## grx Glutaredoxin in Pseudomonas aeruginosa

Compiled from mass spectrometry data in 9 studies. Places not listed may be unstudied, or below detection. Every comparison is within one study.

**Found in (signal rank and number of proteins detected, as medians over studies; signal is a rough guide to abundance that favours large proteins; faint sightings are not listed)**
• cultured cells | #1500 of 2800 (7 studies, 710 to 2900)

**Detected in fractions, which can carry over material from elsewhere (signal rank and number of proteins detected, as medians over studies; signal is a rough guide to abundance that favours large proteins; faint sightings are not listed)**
• cultured cells, soluble fraction | #350 of 2200 (1 study)

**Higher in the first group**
• oxaborole-resistant mutant 10 vs wild type, in Pseudomonas aeruginosa cultured in LB medium to early stationary phase: 1.7-fold (n=4)
• oxaborole-resistant mutant 11 vs wild type, in Pseudomonas aeruginosa cultured in LB medium to early stationary phase: 2-fold (n=4)
• nutrient-replete growth vs 48 h nitrogen starvation, in Pseudomonas aeruginosa UCBPP-PA14 cells in MOPS minimal medium: 3.3-fold (n=4)
• 10 µM D3 vs DMSO, in Pseudomonas aeruginosa PAO1 cells: 6.9-fold (n=4)

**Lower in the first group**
• hydrogen peroxide (2 h) vs untreated 2 h control, in Pseudomonas aeruginosa clinical isolate LESB58 grown in cation-adjusted Mueller-Hinton broth: 2.4-fold (n=4)
• carbenicillin (4 h) vs untreated 4 h control, in Pseudomonas aeruginosa clinical isolate LESB58 grown in cation-adjusted Mueller-Hinton broth: 3.2-fold (n=4)
• piperacillin (4 h) vs untreated 4 h control, in Pseudomonas aeruginosa clinical isolate LESB58 grown in cation-adjusted Mueller-Hinton broth: 2.2-fold (n=4)
• 24 h carbon starvation (after nitrogen starvation) vs 48 h nitrogen starvation, in Pseudomonas aeruginosa UCBPP-PA14 cells in MOPS minimal medium: 1.7-fold (n=4)